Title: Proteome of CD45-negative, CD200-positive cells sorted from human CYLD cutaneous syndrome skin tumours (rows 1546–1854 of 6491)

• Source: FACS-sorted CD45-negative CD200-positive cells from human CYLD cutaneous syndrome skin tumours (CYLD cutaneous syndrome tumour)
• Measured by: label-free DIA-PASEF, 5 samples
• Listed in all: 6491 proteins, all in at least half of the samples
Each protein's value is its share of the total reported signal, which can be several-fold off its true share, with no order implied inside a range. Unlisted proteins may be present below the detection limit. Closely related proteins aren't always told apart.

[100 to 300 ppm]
gene	protein_id	name
ACSL3	O95573	Fatty acid CoA ligase Acsl3
ADSS2	P30520	Adenylosuccinate synthetase isozyme 2
AK1	P00568	Adenylate kinase isoenzyme 1
ALDOC	P09972	Fructose-bisphosphate aldolase C
ALG2	Q9H553	Alpha-1,3/1,6-mannosyltransferase ALG2
AP1G1	O43747	AP-1 complex subunit gamma-1
APOOL	Q6UXV4	MICOS complex subunit MIC27
ARMC10	Q8N2F6	Armadillo repeat-containing protein 10
ATP2B4	P23634	Plasma membrane calcium-transporting ATPase 4
BABAM2	Q9NXR7	BRISC and BRCA1-A complex member 2
BAZ1B	Q9UIG0	Tyrosine-protein kinase BAZ1B
CDC73	Q6P1J9	Parafibromin
CHMP2A	O43633	Charged multivesicular body protein 2a
CISD2	Q8N5K1	CDGSH iron-sulfur domain-containing protein 2
CLIC4	Q9Y696	Chloride intracellular channel protein 4
COX7A2	P14406	Cytochrome c oxidase subunit 7A2, mitochondrial
DMAC2L	Q99766	ATP synthase subunit s, mitochondrial
DNAJC10	Q8IXB1	DnaJ homolog subfamily C member 10
DNM1L	O00429	Dynamin-1-like protein
EIF3D	O15371	Eukaryotic translation initiation factor 3 subunit D
ENTPD2	Q9Y5L3	Ectonucleoside triphosphate diphosphohydrolase 2
EXOSC3	Q9NQT5	Exosome complex component RRP40
FHL2	Q14192	Four and a half LIM domains protein 2
FTSJ3	Q8IY81	pre-rRNA 2'-O-ribose RNA methyltransferase FTSJ3
HMGN4	O00479	High mobility group nucleosome-binding domain-containing protein 4
HMGN5	P82970	High mobility group nucleosome-binding domain-containing protein 5
HVCN1	Q96D96	Voltage-gated hydrogen channel 1
ILKAP	Q9H0C8	Integrin-linked kinase-associated serine/threonine phosphatase 2C
JAK1	P23458	Tyrosine-protein kinase JAK1
KCNJ5	P48544	G protein-activated inward rectifier potassium channel 4
LRRC57	Q8N9N7	Leucine-rich repeat-containing protein 57
LSM4	Q9Y4Z0	U6 snRNA-associated Sm-like protein LSm4
MAPRE1	Q15691	Microtubule-associated protein RP/EB family member 1
MRPL17	Q9NRX2	Large ribosomal subunit protein bL17m
MRPL39	Q9NYK5	Large ribosomal subunit protein mL39
MTAP	Q13126	S-methyl-5'-thioadenosine phosphorylase
MTIF2	P46199	Translation initiation factor IF-2, mitochondrial
MYO1B	O43795	Unconventional myosin-Ib
NAPRT	Q6XQN6	Nicotinate phosphoribosyltransferase
NAXD	Q8IW45	ATP-dependent (S)-NAD(P)H-hydrate dehydratase
NDUFA7	O95182	NADH dehydrogenase [ubiquinone] 1 alpha subcomplex subunit 7
NUP153	P49790	Nuclear pore complex protein Nup153
NUP54	Q7Z3B4	Nucleoporin p54
NUP88	Q99567	Nuclear pore complex protein Nup88
PARS2	Q7L3T8	Probable proline--tRNA ligase, mitochondrial
PBRM1	Q86U86	Protein polybromo-1
PFAS	O15067	Phosphoribosylformylglycinamidine synthase
PIGS	Q96S52	GPI-anchor transamidase component PIGS
PKP4	Q99569	Plakophilin-4
POFUT1	Q9H488	GDP-fucose protein O-fucosyltransferase 1
POLR2A	P24928	DNA-directed RNA polymerase II subunit RPB1
PRKAR1A	P10644	cAMP-dependent protein kinase type I-alpha regulatory subunit
PRPS1	P60891	Ribose-phosphate pyrophosphokinase 1
PSMD7	P51665	26S proteasome non-ATPase regulatory subunit 7
RBFOX2	O43251	RNA binding protein fox-1 homolog 2
RECQL	P46063	ATP-dependent DNA helicase Q1
SCRIB	Q14160	Protein scribble homolog
SEC13	P55735	Protein SEC13 homolog
SPATA20	Q8TB22	Spermatogenesis-associated protein 20
SPTLC1	O15269	Serine palmitoyltransferase 1
STING1	Q86WV6	Stimulator of interferon genes protein
TPD52L2	O43399	Tumor protein D54
TRMT10C	Q7L0Y3	tRNA methyltransferase 10 homolog C
UBA6	A0AVT1	Ubiquitin-like modifier-activating enzyme 6
UBXN4	Q92575	UBX domain-containing protein 4
UNC45A	Q9H3U1	Protein unc-45 homolog A
VWA8	A3KMH1	von Willebrand factor A domain-containing protein 8
WASF2	Q9Y6W5	Actin-binding protein WASF2
WBP11	Q9Y2W2	WW domain-binding protein 11
XAB2	Q9HCS7	Pre-mRNA-splicing factor SYF1
XPC	Q01831	DNA repair protein complementing XP-C cells
YAP1	P46937	Transcriptional coactivator YAP1
ZNG1B/ZNG1A	Q8IUF1	Zinc-regulated GTPase metalloprotein activator 1B

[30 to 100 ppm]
gene	protein_id	protein
AARS1	P49588	Alanine--tRNA ligase, cytoplasmic
ABCB7	O75027	Iron-sulfur clusters transporter ABCB7, mitochondrial
ABCC1	P33527	Multidrug resistance-associated protein 1
ABHD16A	O95870	Phosphatidylserine lipase ABHD16A
ABI2	Q9NYB9	Abl interactor 2
ACAT2	Q9BWD1	Acetyl-CoA acetyltransferase, cytosolic
ACP1	P24666	Low molecular weight phosphotyrosine protein phosphatase
ACTBL2	Q562R1	Beta-actin-like protein 2
ADNP	Q9H2P0	Activity-dependent neuroprotector homeobox protein
AGPAT1	Q99943	1-acyl-sn-glycerol-3-phosphate acyltransferase alpha
ALDH16A1	Q8IZ83	Aldehyde dehydrogenase family 16 member A1
ANXA11	P50995	Annexin A11
APOD	P05090	Apolipoprotein D
ARF5	P84085	ADP-ribosylation factor 5
ARHGAP17	Q68EM7	Rho GTPase-activating protein 17
ARRB2/ARRB1	P32121	Beta-arrestin-2
ATAD1	Q8NBU5	Outer mitochondrial transmembrane helix translocase
ATP2B1	P20020	Plasma membrane calcium-transporting ATPase 1
BAG6	P46379	Large proline-rich protein BAG6
BANF1	O75531	Barrier-to-autointegration factor
CD44	P16070	CD44 antigen
CDC42	P60953	Cell division control protein 42 homolog
CDK5RAP3	Q96JB5	CDK5 regulatory subunit-associated protein 3
CEBPB	P17676	CCAAT/enhancer-binding protein beta
CHAMP1	Q96JM3	Chromosome alignment-maintaining phosphoprotein 1
CHERP	Q8IWX8	Calcium homeostasis endoplasmic reticulum protein
CHMP1A	Q9HD42	Charged multivesicular body protein 1a
CLINT1	Q14677	Clathrin interactor 1
CNOT1	A5YKK6	CCR4-NOT transcription complex subunit 1
COPS4	Q9BT78	COP9 signalosome complex subunit 4
COPZ1	P61923	Coatomer subunit zeta-1
COQ7	Q99807	NADPH-dependent 3-demethoxyubiquinone 3-hydroxylase, mitochondrial
CPSF3	Q9UKF6	Cleavage and polyadenylation specificity factor subunit 3
CPT2	P23786	Carnitine O-palmitoyltransferase 2, mitochondrial
CRK	P46108	Adapter molecule crk
CRNKL1	Q9BZJ0	Crooked neck-like protein 1
CSAD	Q9Y600	Cysteine sulfinic acid decarboxylase
CUL5	Q93034	Cullin-5
CYP7B1	O75881	Cytochrome P450 7B1
CYRIA/CYRIB	Q9H0Q0	CYFIP-related Rac1 interactor A
CZIB	Q9NWV4	CXXC motif containing zinc binding protein
DDB2	Q92466	DNA damage-binding protein 2
DDRGK1	Q96HY6	DDRGK domain-containing protein 1
DDX19A/DDX19B	Q9NUU7	ATP-dependent RNA helicase DDX19A
DHX30	Q7L2E3	ATP-dependent RNA helicase DHX30
DNAJC11	Q9NVH1	DnaJ homolog subfamily C member 11
DNPH1	O43598	5-hydroxymethyl-dUMP N-hydrolase
ECI2	O75521	Enoyl-CoA delta isomerase 2
EDC4	Q6P2E9	Enhancer of mRNA-decapping protein 4
EIF1AY/EIF1AX	O14602	Eukaryotic translation initiation factor 1A, Y-chromosomal
EIF3G	O75821	Eukaryotic translation initiation factor 3 subunit G
ELMOD2	Q8IZ81	ELMO domain-containing protein 2
ERLEC1	Q96DZ1	Endoplasmic reticulum lectin 1
FAF1	Q9UNN5	FAS-associated factor 1
FAM120A	Q9NZB2	Constitutive coactivator of PPAR-gamma-like protein 1
FAM169A	Q9Y6X4	Soluble lamin-associated protein of 75 kDa
FIS1	Q9Y3D6	Mitochondrial fission 1 protein
FKBP11	Q9NYL4	Peptidyl-prolyl cis-trans isomerase FKBP11
FLII	Q13045	Protein flightless-1 homolog
FOXK1	P85037	Forkhead box protein K1
FXR1	P51114	RNA-binding protein FXR1
GCLC	P48506	Glutamate--cysteine ligase catalytic subunit
GMPPB	Q9Y5P6	Mannose-1-phosphate guanylyltransferase catalytic subunit beta
GMPS	P49915	GMP synthase [glutamine-hydrolyzing]
GNL1	P36915	Guanine nucleotide-binding protein-like 1
GPAA1	O43292	GPI-anchor transamidase component GPAA1
GRB2	P62993	Growth factor receptor-bound protein 2
GSTM2	P28161	Glutathione S-transferase Mu 2
GTF3C2	Q8WUA4	General transcription factor 3C polypeptide 2
GTF3C5	Q9Y5Q8	General transcription factor 3C polypeptide 5
HARS1	P12081	Histidine--tRNA ligase, cytoplasmic
HDHD2	Q9H0R4	Haloacid dehalogenase-like hydrolase domain-containing protein 2
HSPA4L	O95757	Heat shock 70 kDa protein 4L
IGHG1	P01857	Immunoglobulin heavy constant gamma 1
ILK	Q13418	Scaffold protein ILK
IQGAP2	Q13576	Ras GTPase-activating-like protein IQGAP2
IRF2BP1	Q8IU81	Interferon regulatory factor 2-binding protein 1
KCTD1	Q719H9	BTB/POZ domain-containing protein KCTD1
KRT16	P08779	Keratin, type I cytoskeletal 16
KRT3/KRT2/KRT76/…	P12035	Keratin, type II cytoskeletal 3
KRT76	Q01546	Keratin, type II cytoskeletal 2 oral
LAD1	O00515	Ladinin-1
LAMTOR3	Q9UHA4	Ragulator complex protein LAMTOR3
LARS2	Q15031	Leucine--tRNA ligase, mitochondrial
LGALS9	O00182	Galectin-9
LHPP	Q9H008	Phospholysine phosphohistidine inorganic pyrophosphate phosphatase
LMF2	Q9BU23	Lipase maturation factor 2
LNPK	Q9C0E8	Endoplasmic reticulum junction formation protein lunapark
LPCAT3	Q6P1A2	Lysophospholipid acyltransferase 5
LPP	Q93052	Lipoma-preferred partner
LSS	P48449	Lanosterol synthase
LUC7L2	Q9Y383	Putative RNA-binding protein Luc7-like 2
LYRM4	Q9HD34	LYR motif-containing protein 4
MAP2K1	Q02750	Dual specificity mitogen-activated protein kinase kinase 1
MAPK3	P27361	Mitogen-activated protein kinase 3
MARCKSL1	P49006	MARCKS-related protein
MBOAT7	Q96N66	Membrane-bound acylglycerophosphatidylinositol O-acyltransferase MBOAT7
MCM7	P33993	DNA replication licensing factor MCM7
MCTS1	Q9ULC4	Malignant T-cell-amplified sequence 1
MELTF	P08582	Melanotransferrin
METAP1	P53582	Methionine aminopeptidase 1
METAP2	P50579	Methionine aminopeptidase 2
MGST2	Q99735	Microsomal glutathione S-transferase 2
MIOS	Q9NXC5	GATOR2 complex protein MIOS
MMAA	Q8IVH4	Methylmalonic aciduria type A protein, mitochondrial
MMAB	Q96EY8	Corrinoid adenosyltransferase MMAB
MOB1A	Q9H8S9	MOB kinase activator 1A
MPC2	O95563	Mitochondrial pyruvate carrier 2
MRPL1	Q9BYD6	Large ribosomal subunit protein uL1m
MRPL12	P52815	Large ribosomal subunit protein bL12m
MRPL15	Q9P015	Large ribosomal subunit protein uL15m
MRPL23	Q16540	Large ribosomal subunit protein uL23m
MRPL58	Q14197	Large ribosomal subunit protein mL62
MRPS17	Q9Y2R5	Small ribosomal subunit protein uS17m
MRPS18A	Q9NVS2	Large ribosomal subunit protein mL66
MRPS2	Q9Y399	Small ribosomal subunit protein uS2m
MRPS34	P82930	Small ribosomal subunit protein mS34
MTA1	Q13330	Metastasis-associated protein MTA1
MYH11	P35749	Myosin-11
NACA	E9PAV3	Nascent polypeptide-associated complex subunit alpha, muscle-specific form
NDRG1	Q92597	Protein NDRG1
NDUFAF2	Q8N183	NADH dehydrogenase [ubiquinone] 1 alpha subcomplex assembly factor 2
NELFB	Q8WX92	Negative elongation factor B
NENF	Q9UMX5	Neudesin
NIBAN2	Q96TA1	Protein Niban 2
NME1	P15531	Nucleoside diphosphate kinase A
NPC1	O15118	NPC intracellular cholesterol transporter 1
NUBPL	Q8TB37	Iron-sulfur cluster transfer protein NUBPL
NUCB1	Q02818	Nucleobindin-1
NUMB	P49757	Protein numb homolog
NUP210	Q8TEM1	Nuclear pore membrane glycoprotein 210
NUP43	Q8NFH3	Nucleoporin Nup43
NUP62	P37198	Nuclear pore glycoprotein p62
PACS1	Q6VY07	Phosphofurin acidic cluster sorting protein 1
PCBD1	P61457	Pterin-4-alpha-carbinolamine dehydratase
PCYT2	Q99447	Ethanolamine-phosphate cytidylyltransferase
PDE12	Q6L8Q7	2',5'-phosphodiesterase 12
PDXP	Q96GD0	Chronophin
PHIP	Q8WWQ0	PH-interacting protein
PITPNA	Q00169	Phosphatidylinositol transfer protein alpha isoform
PITRM1	Q5JRX3	Presequence protease, mitochondrial
PLBD1	Q6P4A8	Phospholipase B-like 1
PLRG1	O43660	Pleiotropic regulator 1
PMVK	Q15126	Phosphomevalonate kinase
POGZ	Q7Z3K3	Pogo transposable element with ZNF domain
POLDIP2	Q9Y2S7	Polymerase delta-interacting protein 2
POLR1C	O15160	DNA-directed RNA polymerases I and III subunit RPAC1
POLR2F	P61218	DNA-directed RNA polymerases I, II, and III subunit RPABC2
POMGNT2	Q8NAT1	Protein O-linked-mannose beta-1,4-N-acetylglucosaminyltransferase 2
PON2	Q15165	Serum paraoxonase/arylesterase 2
PPM1G	O15355	Protein phosphatase 1G
PPOX	P50336	Protoporphyrinogen oxidase
PPP1R13L	Q8WUF5	RelA-associated inhibitor
PRPSAP2	O60256	Phosphoribosyl pyrophosphate synthase-associated protein 2
PRRC1	Q96M27	Protein PRRC1
PSMB5	P28074	Proteasome subunit beta type-5
PSMB8	P28062	Proteasome subunit beta type-8
PTBP3	O95758	Polypyrimidine tract-binding protein 3
PTCD3	Q96EY7	Small ribosomal subunit protein mS39
PTDSS1	P48651	Phosphatidylserine synthase 1
PUM1	Q14671	Pumilio homolog 1
QTRT1	Q9BXR0	Queuine tRNA-ribosyltransferase catalytic subunit 1
RAB23	Q9ULC3	Ras-related protein Rab-23
RAB8B	Q92930	Ras-related protein Rab-8B
RBP1	P09455	Retinol-binding protein 1
RBX1	P62877	E3 ubiquitin-protein ligase RBX1
RDH11	Q8TC12	Retinol dehydrogenase 11
RMDN1	Q96DB5	Regulator of microtubule dynamics protein 1
RPL7L1	Q6DKI1	Ribosomal protein uL30-like
RPS27	P42677	Small ribosomal subunit protein eS27
RRAGC	Q9HB90	Ras-related GTP-binding protein C
SACM1L	Q9NTJ5	Phosphatidylinositol-3-phosphatase SAC1
SBDS	Q9Y3A5	Ribosome maturation protein SBDS
SEC24C	P53992	Protein transport protein Sec24C
SEPTIN11	Q9NVA2	Septin-11
SERPINB1	P30740	Leukocyte elastase inhibitor
SETMAR	Q53H47	Histone-lysine N-methyltransferase SETMAR
SF3B6	Q9Y3B4	Splicing factor 3B subunit 6
SFRP1	Q8N474	Secreted frizzled-related protein 1
SH3BP1	Q9Y3L3	SH3 domain-binding protein 1
SH3GL1	Q99961	Endophilin-A2
SIDT2	Q8NBJ9	SID1 transmembrane family member 2
SIN3A	Q96ST3	Paired amphipathic helix protein Sin3a
SLC2A1	P11166	Solute carrier family 2, facilitated glucose transporter member 1
SMARCE1	Q969G3	SWI/SNF-related matrix-associated actin-dependent regulator of chromatin subfamily E member 1
SNX2	O60749	Sorting nexin-2
SQOR	Q9Y6N5	Sulfide:quinone oxidoreductase, mitochondrial
SRPRA	P08240	Signal recognition particle receptor subunit alpha
SRPRB	Q9Y5M8	Signal recognition particle receptor subunit beta
SRSF10	O75494	Serine/arginine-rich splicing factor 10
STT3B	Q8TCJ2	Dolichyl-diphosphooligosaccharide--protein glycosyltransferase subunit STT3B
SUDS3	Q9H7L9	Sin3 histone deacetylase corepressor complex component SDS3
SUGT1	Q9Y2Z0	Protein SGT1 homolog
SUN1	O94901	SUN domain-containing protein 1
SUOX	P51687	Sulfite oxidase, mitochondrial
SUPT4H1	P63272	Transcription elongation factor SPT4
SYNE3	Q6ZMZ3	Nesprin-3
TAMM41	Q96BW9	Phosphatidate cytidylyltransferase, mitochondrial
TBC1D24	Q9ULP9	TBC1 domain family member 24
TBL3	Q12788	Transducin beta-like protein 3
TEX10	Q9NXF1	Testis-expressed protein 10
THOC6	Q86W42	THO complex subunit 6
THUMPD1	Q9NXG2	THUMP domain-containing protein 1
TK2	O00142	Thymidine kinase 2, mitochondrial
TMCO1	Q9UM00	Calcium load-activated calcium channel
TMED1	Q13445	Transmembrane emp24 domain-containing protein 1
TMED4	Q7Z7H5	Transmembrane emp24 domain-containing protein 4
TMEM65	Q6PI78	Transmembrane protein 65
TMEM70	Q9BUB7	Transmembrane protein 70, mitochondrial
TMOD3	Q9NYL9	Tropomodulin-3
TMX3	Q96JJ7	Protein disulfide-isomerase TMX3
TNPO2	O14787	Transportin-2
TNRC18	O15417	Trinucleotide repeat-containing gene 18 protein
TOLLIP	Q9H0E2	Toll-interacting protein
TPT1	P13693	Translationally-controlled tumor protein
TRIM14	Q14142	Tripartite motif-containing protein 14
TRMT5	Q32P41	tRNA (guanine(37)-N(1))-methyltransferase
TSTD1	Q8NFU3	Thiosulfate:glutathione sulfurtransferase
TUBG1	P23258	Tubulin gamma-1 chain
UBA3	Q8TBC4	NEDD8-activating enzyme E1 catalytic subunit
UBL5	Q9BZL1	Ubiquitin-like protein 5
UBR4	Q5T4S7	E3 ubiquitin-protein ligase UBR4
UQCR10	Q9UDW1	Cytochrome b-c1 complex subunit 9
UTRN	P46939	Utrophin
VPS26A	O75436	Vacuolar protein sorting-associated protein 26A
VPS29	Q9UBQ0	Vacuolar protein sorting-associated protein 29
VPS4B	O75351	Vacuolar protein sorting-associated protein 4B
WDR36	Q8NI36	WD repeat-containing protein 36
WDR43	Q15061	WD repeat-containing protein 43
WDR5	P61964	WD repeat-containing protein 5
WRNIP1	Q96S55	ATPase WRNIP1
YARS2	Q9Y2Z4	Tyrosine--tRNA ligase, mitochondrial
YES1/SRC	P07947	Tyrosine-protein kinase Yes
ZFR	Q96KR1	Zinc finger RNA-binding protein
ZMPSTE24	O75844	CAAX prenyl protease 1 homolog
ZNF326	Q5BKZ1	DBIRD complex subunit ZNF326